LOC101257121 – 60S ribosomal protein L21 in Solanum lycopersicum

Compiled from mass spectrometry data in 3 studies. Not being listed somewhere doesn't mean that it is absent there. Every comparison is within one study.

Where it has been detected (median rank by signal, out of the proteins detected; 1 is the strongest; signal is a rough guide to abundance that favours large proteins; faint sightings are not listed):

  leaf; no. 590 of 2100 (1 study)
  stamen; no. 930 of 2100 (1 study)

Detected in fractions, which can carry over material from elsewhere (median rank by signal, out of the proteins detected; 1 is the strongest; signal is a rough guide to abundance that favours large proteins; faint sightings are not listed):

  phloem exudate; no. 430 of 1900 (1 study)